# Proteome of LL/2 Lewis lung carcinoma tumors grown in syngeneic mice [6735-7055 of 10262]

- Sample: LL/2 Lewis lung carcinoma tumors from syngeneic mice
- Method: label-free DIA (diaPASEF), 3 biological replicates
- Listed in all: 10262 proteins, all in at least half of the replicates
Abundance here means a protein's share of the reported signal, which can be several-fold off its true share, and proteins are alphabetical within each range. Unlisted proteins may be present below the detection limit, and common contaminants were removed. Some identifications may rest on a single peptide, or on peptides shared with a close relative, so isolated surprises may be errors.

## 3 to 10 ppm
Gene	Accession	Name
Acp5	Q05117	Tartrate-resistant acid phosphatase type 5
Actr6	Q9D864	Actin-related protein 6
Adcy5	P84309	Adenylate cyclase type 5
Aen	Q9CZI9	Apoptosis-enhancing nuclease
Afm	O89020	Afamin
Agt	P11859	Angiotensinogen
Ak6	Q8VCP8	Adenylate kinase isoenzyme 6
Aldh1a1	P24549	Aldehyde dehydrogenase 1A1
Alkbh6	Q8K2U2	Probable RNA/DNA demethylase ALKBH6
Ankrd27	Q3UMR0	Ankyrin repeat domain-containing protein 27
Ankrd28	Q505D1	Serine/threonine-protein phosphatase 6 regulatory ankyrin repeat subunit A
Aox1	O54754	Aldehyde oxidase 1
Ap4e1	Q80V94	AP-4 complex subunit epsilon-1
Ap4m1	Q9JKC7	AP-4 complex subunit mu-1
Ap4s1	Q9WVL1	AP-4 complex subunit sigma-1
Apom	Q9Z1R3	Apolipoprotein M
Arel1	Q8CHG5	Apoptosis-resistant E3 ubiquitin protein ligase 1
Arf2	Q8BSL7	ADP-ribosylation factor 2
Arhgap35	Q91YM2	Rho GTPase-activating protein 35
Arhgef18	Q6P9R4	Rho guanine nucleotide exchange factor 18
Armc5	Q5EBP3	Armadillo repeat-containing protein 5
Arnt	P53762	Aryl hydrocarbon receptor nuclear translocator
Atf6b	O35451	Cyclic AMP-dependent transcription factor ATF-6 beta
Atg4d	Q8BGV9	Cysteine protease ATG4D
Atpsckmt	Q9D1Z3	ATP synthase subunit C lysine N-methyltransferase
Atxn1	P54254	Ataxin-1
Atxn1l	P0C7T6	Ataxin-1-like
Azi2	Q9QYP6	5-azacytidine-induced protein 2
Bad	Q61337	Bcl2-associated agonist of cell death
Banp	Q8VBU8	Protein BANP
Bbs9	Q811G0	Protein PTHB1
Bend3	Q6PAL0	BEN domain-containing protein 3
Bltp1	A2AAE1	Bridge-like lipid transfer protein family member 1
Bnip3	O55003	BCL2/adenovirus E1B 19 kDa protein-interacting protein 3
Bnip3l	Q9Z2F7	BCL2/adenovirus E1B 19 kDa protein-interacting protein 3-like
Bola3	Q8CEI1	BolA-like protein 3
Borcs6	Q9D6W8	BLOC-1-related complex subunit 6
Brpf3	B2KF05	Bromodomain and PHD finger-containing protein 3
C2cd2	E9Q3C1	C2 domain-containing protein 2
Calcrl	Q9R1W5	Calcitonin gene-related peptide type 1 receptor
Capn7	Q9R1S8	Calpain-7
Casd1	Q7TN73	N-acetylneuraminate (7)9-O-acetyltransferase
Castor1	Q9CWQ8	Cytosolic arginine sensor for mTORC1 subunit 1
Cblb	Q3TTA7	E3 ubiquitin-protein ligase CBL-B
Ccdc88c	Q6VGS5	Protein Daple
Ccr2	P51683	C-C chemokine receptor type 2
Cdc37l1	Q9CZP7	Hsp90 co-chaperone Cdc37-like 1
Cdk13	Q69ZA1	Cyclin-dependent kinase 13
Cdk5rap1	Q8BTW8	Mitochondrial tRNA methylthiotransferase CDK5RAP1
Cenpq	Q9CPQ5	Centromere protein Q
Cep43	Q66JX5	Centrosomal protein 43
Cep89	Q9CZX2	Centrosomal protein of 89 kDa
Cetn1	P41209	Centrin-1
Chst11	Q9JME2	Carbohydrate sulfotransferase 11
Chtf8	P0CG15	Chromosome transmission fidelity protein 8 homolog
Clec5a	Q9R007	C-type lectin domain family 5 member A
Cmtm6	Q9CZ69	CKLF-like MARVEL transmembrane domain-containing protein 6
Cnrip1	Q5M8N0	CB1 cannabinoid receptor-interacting protein 1
Coq2	Q66JT7	4-hydroxybenzoate polyprenyltransferase, mitochondrial
Coq3	Q8BMS4	Ubiquinone biosynthesis O-methyltransferase, mitochondrial
Cry1	P97784	Cryptochrome-1
Ctso	Q8BM88	Cathepsin O
Cwc25	Q9DBF7	Pre-mRNA-splicing factor CWC25 homolog
Cxcr4	P70658	C-X-C chemokine receptor type 4
Cyp4b1	Q64462	Cytochrome P450 4B1
Cyp7b1	Q60991	Cytochrome P450 7B1
D8Ertd738e	Q8R1F0	Leydig cell tumor 10 kDa protein homolog
Daxx	O35613	Death domain-associated protein 6
Dcaf15	Q6PFH3	DDB1- and CUL4-associated factor 15
Ddx55	Q6ZPL9	ATP-dependent RNA helicase DDX55
Dhrs9	Q58NB6	Dehydrogenase/reductase SDR family member 9
Dhx58	Q99J87	ATP-dependent RNA helicase DHX58
Dipk2a	Q3USZ8	Divergent protein kinase domain 2A
Dock4	P59764	Dedicator of cytokinesis protein 4
Dop1b	Q3UHQ6	Protein DOP1B
Dsg2	O55111	Desmoglein-2
Ecd	Q9CS74	Protein ecdysoneless homolog
Echdc2	Q3TLP5	Enoyl-CoA hydratase domain-containing protein 2, mitochondrial
Eeig2	Q8BQS4	EEIG family member 2
Eepd1	Q3TGW2	Endonuclease/exonuclease/phosphatase family domain-containing protein 1
Egln3	Q91UZ4	Prolyl hydroxylase EGLN3
Elf2	Q9JHC9	ETS-related transcription factor Elf-2
Emsy	Q8BMB0	BRCA2-interacting transcriptional repressor EMSY
Enpp7	Q3TIW9	Ectonucleotide pyrophosphatase/phosphodiesterase family member 7
Epb41l5	Q8BGS1	Band 4.1-like protein 5
Ercc5	P35689	DNA excision repair protein ERCC-5
Esrp2	Q8K0G8	Epithelial splicing regulatory protein 2
Ext1	P97464	Exostosin-1
Fam118a	Q91YN1	Protein FAM118A
Fbxl6	Q9QXW0	F-box/LRR-repeat protein 6
Fbxo11	Q7TPD1	F-box only protein 11
Fbxo38	Q8BMI0	F-box only protein 38
Fdx2	Q9CPW2	Ferredoxin-2, mitochondrial
Filip1l	Q6P6L0	Filamin A-interacting protein 1-like
Fkrp	Q8CG64	Ribitol 5-phosphate transferase FKRP
Frk	Q922K9	Tyrosine-protein kinase FRK
Fstl1	Q62356	Follistatin-related protein 1
Fuca2	Q99KR8	Plasma alpha-L-fucosidase
Fzd2	Q9JIP6	Frizzled-2
Gatc	Q8CBY0	Glutamyl-tRNA(Gln) amidotransferase subunit C, mitochondrial
Gid4	Q9CPY6	Glucose-induced degradation protein 4 homolog
Gorab	Q8BRM2	RAB6-interacting golgin
Gp1ba	O35930	Platelet glycoprotein Ib alpha chain
Gpr180	Q8BPS4	Integral membrane protein GPR180
Gtpbp10	Q8K013	GTP-binding protein 10
H2-Q10	P01898	H-2 class I histocompatibility antigen, Q10 alpha chain
Hdac10	Q6P3E7	Polyamine deacetylase HDAC10
Hif1an	Q8BLR9	Hypoxia-inducible factor 1-alpha inhibitor
Hirip3	Q8BLH7	HIRA-interacting protein 3
Hmga1	P17095	High mobility group protein HMG-I/HMG-Y
Hmgcs2	P54869	Hydroxymethylglutaryl-CoA synthase, mitochondrial
Icmt	Q9EQK7	Protein-S-isoprenylcysteine O-methyltransferase
Ift27	Q9D0P8	Intraflagellar transport protein 27 homolog
Igsf1	Q7TQA1	Immunoglobulin superfamily member 1
Igsf6	P0C6B7	Immunoglobulin superfamily member 6
Ing1	Q9QXV3	Inhibitor of growth protein 1
Inpp4a	Q9EPW0	Inositol polyphosphate-4-phosphatase type I A
Ireb2	Q811J3	Iron-responsive element-binding protein 2
Jmjd1c	Q69ZK6	Probable JmjC domain-containing histone demethylation protein 2C
Kctd15	Q8K0E1	BTB/POZ domain-containing protein KCTD15
Klf13	Q9JJZ6	Krueppel-like factor 13
Klhl20	Q8VCK5	Kelch-like protein 20
Klhl41	A2AUC9	Kelch-like protein 41
Knstrn	Q9D9Z1	Small kinetochore-associated protein
Lin9	Q8C735	Protein lin-9 homolog
Lipt2	Q9D009	Octanoyl-[acyl-carrier-protein]:protein N-octanoyltransferase LIPT2, mitochondrial
Lrig1	P70193	Leucine-rich repeats and immunoglobulin-like domains protein 1
Lrp8	Q924X6	Low-density lipoprotein receptor-related protein 8
Lrrc15	Q80X72	Leucine-rich repeat-containing protein 15
Lrrc45	Q8CIM1	Leucine-rich repeat-containing protein 45
Lrrc8e	Q66JT1	Volume-regulated anion channel subunit LRRC8E
Mafk	Q61827	Transcription factor MafK
Malt1	Q2TBA3	Mucosa-associated lymphoid tissue lymphoma translocation protein 1 homolog
Maob	Q8BW75	Amine oxidase [flavin-containing] B
Mapk8	Q91Y86	Mitogen-activated protein kinase 8
Mapre3	Q6PER3	Microtubule-associated protein RP/EB family member 3
Marchf6	Q6ZQ89	E3 ubiquitin-protein ligase MARCHF6
Marveld2	Q3UZP0	MARVEL domain-containing protein 2
Mast4	Q811L6	Microtubule-associated serine/threonine-protein kinase 4
Matcap1	Q810A5	Microtubule-associated tyrosine carboxypeptidase 1
Mbtd1	Q6P5G3	MBT domain-containing protein 1
Med11	Q9D8C6	Mediator of RNA polymerase II transcription subunit 11
Med12	A2AGH6	Mediator of RNA polymerase II transcription subunit 12
Med6	Q921D4	Mediator of RNA polymerase II transcription subunit 6
Med8	Q9D7W5	Mediator of RNA polymerase II transcription subunit 8
Mertk	Q60805	Tyrosine-protein kinase Mer
Metap1d	Q9CPW9	Methionine aminopeptidase 1D, mitochondrial
Mfap2	P55002	Microfibrillar-associated protein 2
Mfap3	Q922T2	Microfibril-associated glycoprotein 3
Miga2	Q8BK03	Mitoguardin 2
Mindy2	Q6PDI6	Ubiquitin carboxyl-terminal hydrolase MINDY-2
Mkrn1	Q9QXP6	E3 ubiquitin-protein ligase makorin-1
Mllt3	A2AM29	Protein AF-9
Mmp8	O70138	Neutrophil collagenase
Mon1a	Q6PDG8	Vacuolar fusion protein MON1 homolog A
Mpdz	Q8VBX6	Multiple PDZ domain protein
Mpp2	Q9WV34	MAGUK p55 subfamily member 2
Mpp7	Q8BVD5	MAGUK p55 subfamily member 7
Mppe1	Q80XL7	Metallophosphoesterase 1
Mrc2	Q64449	C-type mannose receptor 2
Mvb12a	Q78HU3	Multivesicular body subunit 12A
Naf1	Q3UMQ8	H/ACA ribonucleoprotein complex non-core subunit NAF1
Nectin1	Q9JKF6	Nectin-1
Nfatc3	P97305	Nuclear factor of activated T-cells, cytoplasmic 3
Nfia	Q02780	Nuclear factor 1 A-type
Nipa1	Q8BHK1	Magnesium transporter NIPA1
Nipa2	Q9JJC8	Magnesium transporter NIPA2
Nsd3	Q6P2L6	Histone-lysine N-methyltransferase NSD3
Nsmaf	O35242	Protein FAN
Nsrp1	Q5NCR9	Nuclear speckle splicing regulatory protein 1
Oas3	Q8VI93	2'-5'-oligoadenylate synthase 3
Ogg1	O08760	N-glycosylase/DNA lyase
Olr1	Q9EQ09	Oxidized low-density lipoprotein receptor 1
Orai1	Q8BWG9	Calcium release-activated calcium channel protein 1
Orai2	Q8BH10	Protein orai-2
Osbp2	Q5QNQ6	Oxysterol-binding protein 2
P01630	P01630	Ig kappa chain V-II region 7S34.1
P01671	P01671	Ig kappa chain V-III region PC 7175
P2ry12	Q9CPV9	P2Y purinoceptor 12
Pacs2	Q3V3Q7	Phosphofurin acidic cluster sorting protein 2
Pan2	Q8BGF7	PAN2-PAN3 deadenylation complex catalytic subunit Pan2
Pcdh19	Q80TF3	Protocadherin-19
Pcdhb14	Q6PB90	Protocadherin beta-14
Pde3b	Q61409	cGMP-inhibited 3',5'-cyclic phosphodiesterase 3B
Pde4dip	Q80YT7	Myomegalin
Pdrg1	P59048	p53 and DNA damage-regulated protein 1
Peds1	Q99LQ7	Plasmanylethanolamine desaturase 1
Phaf1	Q922R1	Phagosome assembly factor 1
Phc3	Q8CHP6	Polyhomeotic-like protein 3
Phf1	Q9Z1B8	PHD finger protein 1
Phldb2	Q8K1N2	Pleckstrin homology-like domain family B member 2
Pias1	O88907	E3 SUMO-protein ligase PIAS1
Piwil4	Q8CGT6	Piwi-like protein 4
Pla1a	Q8VI78	Phospholipase A1 member A
Plekhg3	Q4VAC9	Pleckstrin homology domain-containing family G member 3
Plpp6	Q9D4F2	Polyisoprenoid diphosphate/phosphate phosphohydrolase PLPP6
Pmm1	O35621	Phosphomannomutase 1
Pnisr	A2AJT4	Arginine/serine-rich protein PNISR
Pnpo	Q91XF0	Pyridoxine-5'-phosphate oxidase
Polr3d	Q91WD1	DNA-directed RNA polymerase III subunit RPC4
Polrmt	Q8BKF1	DNA-directed RNA polymerase, mitochondrial
Ppm1h	Q3UYC0	Protein phosphatase 1H
Ppp1r37	Q8BKR5	Protein phosphatase 1 regulatory subunit 37
Prex1	Q69ZK0	Phosphatidylinositol 3,4,5-trisphosphate-dependent Rac exchanger 1 protein
Prkd3	Q8K1Y2	Serine/threonine-protein kinase D3
Psmc3ip	O35047	Homologous-pairing protein 2 homolog
Psmg3	Q9CZH3	Proteasome assembly chaperone 3
Ptprs	B0V2N1	Receptor-type tyrosine-protein phosphatase S
Pwwp3a	Q6DID5	PWWP domain-containing DNA repair factor 3A
Rab20	P35295	Ras-related protein Rab-20
Rab3ip	Q68EF0	Rab-3A-interacting protein
Rab7b	Q8VEA8	Ras-related protein Rab-7b
Rad54l	P70270	DNA repair and recombination protein RAD54-like
Rapgef2	Q8CHG7	Rap guanine nucleotide exchange factor 2
Rbmx	Q9WV02	RNA-binding motif protein, X chromosome
Rdh12	Q8BYK4	Retinol dehydrogenase 12
Rfx3	P48381	Transcription factor RFX3
Rnf11	Q9QYK7	RING finger protein 11
Rnf139	Q7TMV1	E3 ubiquitin-protein ligase RNF139
Rnf214	Q8BFU3	RING finger protein 214
Rnf25	Q9QZR0	E3 ubiquitin-protein ligase RNF25
Rpe	Q8VEE0	Ribulose-phosphate 3-epimerase
Rrad	O88667	GTP-binding protein RAD
Saa4	P31532	Serum amyloid A-4 protein
Samd1	D3YXK1	Sterile alpha motif domain-containing protein 1
Samd4a	Q8CBY1	Protein Smaug homolog 1
Sardh	Q99LB7	Sarcosine dehydrogenase, mitochondrial
Scara3	Q8C850	Scavenger receptor class A member 3
Sec14l1	A8Y5H7	SEC14-like protein 1
Sema3a	O08665	Semaphorin-3A
Sema5a	Q62217	Semaphorin-5A
Senp7	Q8BUH8	Sentrin-specific protease 7
Serpina6	Q06770	Corticosteroid-binding globulin
Setd6	Q9CWY3	N-lysine methyltransferase SETD6
Sgms1	Q8VCQ6	Phosphatidylcholine:ceramide cholinephosphotransferase 1
Sh3bp5	Q9Z131	SH3 domain-binding protein 5
Sinhcaf	Q8C8M1	SIN3-HDAC complex-associated factor
Sipa1l1	Q8C0T5	Signal-induced proliferation-associated 1-like protein 1
Slc19a1	P41438	Reduced folate transporter
Slc25a34	A2ADF7	Solute carrier family 25 member 34
Slc25a44	Q8BGF9	Solute carrier family 25 member 44
Slc29a2	Q61672	Equilibrative nucleoside transporter 2
Slc35a2	Q9R0M8	UDP-galactose translocator
Slc41a1	Q8BJA2	Solute carrier family 41 member 1
Slc6a8	Q8VBW1	Sodium- and chloride-dependent creatine transporter 1
Slfn5	Q8CBA2	Schlafen family member 5
Smad5	P97454	Mothers against decapentaplegic homolog 5
Smap	Q9R0P4	Small acidic protein
Smim29	Q8R043	Small integral membrane protein 29
Smpd1	Q04519	Sphingomyelin phosphodiesterase
Smpd3	Q9JJY3	Sphingomyelin phosphodiesterase 3
Smyd1	P97443	Histone-lysine N-methyltransferase Smyd1
Snx25	Q3ZT31	Sorting nexin-25
Sppl2b	Q3TD49	Signal peptide peptidase-like 2B
Sppl3	Q9CUS9	Signal peptide peptidase-like 3
St7	Q99M96	Suppressor of tumorigenicity 7 protein
Stard5	Q9EPQ7	StAR-related lipid transfer protein 5
Stk26	Q99JT2	Serine/threonine-protein kinase 26
Styk1	Q6J9G1	Tyrosine-protein kinase STYK1
Synj2	Q9D2G5	Synaptojanin-2
Szt2	A2A9C3	KICSTOR complex protein SZT2
Tacc2	Q9JJG0	Transforming acidic coiled-coil-containing protein 2
Tada1	Q99LM9	Transcriptional adapter 1
Taf8	Q9EQH4	Transcription initiation factor TFIID subunit 8
Tbc1d20	Q9D9I4	TBC1 domain family member 20
Tbp	P29037	TATA-box-binding protein
Tent2	Q91YI6	Poly(A) RNA polymerase GLD2
Tfdp1	Q08639	Transcription factor Dp-1
Tgfbrap1	Q3UR70	Transforming growth factor-beta receptor-associated protein 1
Ticam2	Q8BJQ4	TIR domain-containing adapter molecule 2
Tk2	Q9R088	Thymidine kinase 2, mitochondrial
Tm2d2	Q8R0I4	TM2 domain-containing protein 2
Tmed8	Q3UHI4	Protein TMED8
Tmem138	Q9D6G5	Transmembrane protein 138
Tmem184b	Q8BG09	Transmembrane protein 184B
Tmem231	Q3U284	Transmembrane protein 231
Tmem260	Q8BMD6	Protein O-mannosyl-transferase TMEM260
Tmem38b	Q9DAV9	Trimeric intracellular cation channel type B
Tmem67	Q8BR76	Meckelin
Tns3	Q5SSZ5	Tensin-3
Tpk1	Q9R0M5	Thiamine pyrophosphokinase 1
Traf6	P70196	TNF receptor-associated factor 6
Trim2	Q9ESN6	Tripartite motif-containing protein 2
Trim26	Q99PN3	Tripartite motif-containing protein 26
Trip4	Q9QXN3	Activating signal cointegrator 1
Trit1	Q80UN9	tRNA dimethylallyltransferase
Trnau1ap	Q80VC6	tRNA selenocysteine 1-associated protein 1
Tsc22d3	Q9Z2S7	TSC22 domain family protein 3
Tspan6	O70401	Tetraspanin-6
Tst	P52196	Thiosulfate sulfurtransferase
Ttc19	Q8CC21	Tetratricopeptide repeat protein 19, mitochondrial
Ttc21b	Q0HA38	Tetratricopeptide repeat protein 21B
Ttc5	Q99LG4	Tetratricopeptide repeat protein 5
Ttf1	Q62187	Transcription termination factor 1
Twnk	Q8CIW5	Twinkle mtDNA helicase
Txnrd3	Q99MD6	Thioredoxin reductase 3
Ubxn8	Q9QZ49	UBX domain-containing protein 8
Uimc1	Q5U5Q9	BRCA1-A complex subunit RAP80
Unc13d	B2RUP2	Protein unc-13 homolog D
Wdcp	Q6NV72	WD repeat and coiled-coil-containing protein
Wdfy3	Q6VNB8	WD repeat and FYVE domain-containing protein 3
Wdr62	Q3U3T8	WD repeat-containing protein 62
Wdr73	Q9CWR1	Integrator complex assembly factor WDR73
Wdtc1	Q80ZK9	WD and tetratricopeptide repeats protein 1
Wipf1	Q8K1I7	WAS/WASL-interacting protein family member 1
Xiap	Q60989	E3 ubiquitin-protein ligase XIAP
Xpc	P51612	DNA repair protein complementing XP-C cells homolog
Zbtb7a	O88939	Zinc finger and BTB domain-containing protein 7A
Zcchc4	Q8BKW4	rRNA N(6)-adenosine-methyltransferase ZCCHC4
Zdhhc16	Q9ESG8	Palmitoyltransferase ZDHHC16
Zdhhc7	Q91WU6	Palmitoyltransferase ZDHHC7
Zfand1	Q8BFR6	AN1-type zinc finger protein 1
Zfp292	Q9Z2U2	Zinc finger protein 292
Zfp36l1	P23950	mRNA decay activator protein ZFP36L1
Znf148	Q61624	Zinc finger protein 148
Znf22	Q9ERU3	Zinc finger protein 22
Znf511	Q6P0X2	Zinc finger protein 511
Znf516	Q7TSH3	Zinc finger protein 516
Znf639	Q99KZ6	Zinc finger protein 639
Znf740	Q6NZQ6	Zinc finger protein 740
Zrsr2	Q62377	U2 small nuclear ribonucleoprotein auxiliary factor 35 kDa subunit-related protein 2